**waw (Translation factor waclaw, mitochondrial) in Drosophila melanogaster**

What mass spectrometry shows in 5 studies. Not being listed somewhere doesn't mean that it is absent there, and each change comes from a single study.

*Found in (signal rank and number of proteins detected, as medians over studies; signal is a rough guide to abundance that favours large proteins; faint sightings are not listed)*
  prepupa; rank 2200 of 6900 (1 study)
  flight muscle; rank 1400 of 2200 (1 study)
  larva; rank 2100 of 5000 (1 study)
  S2R+ cells; rank 2700 of 4200 (1 study)

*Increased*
  dissected guts of adult male Drosophila melanogaster | P. entomophila infection (6 h) vs uninfected | 2.2-fold (n=5)
  dissected guts of adult male Drosophila melanogaster | P. entomophila infection (16 h) vs uninfected | 2.5-fold (n=5)
  dissected guts of adult female Drosophila melanogaster | P. entomophila infection (16 h) vs uninfected | quantified only in female 16 h infected (n=5)
  Drosophila S2R+ cells | Fl(2)d knockdown vs lacZ control knockdown | 1.7-fold (n=4)

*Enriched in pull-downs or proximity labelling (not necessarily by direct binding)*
  oligo-dT polyA+ RNA pull-downs from Drosophila S2 cells | UV crosslinked vs non-crosslinked | 22-fold (n=3)
  oligo-dT polyA+ RNA pull-downs from Drosophila S2 cells | formaldehyde crosslinked vs non-crosslinked | 11-fold (n=3)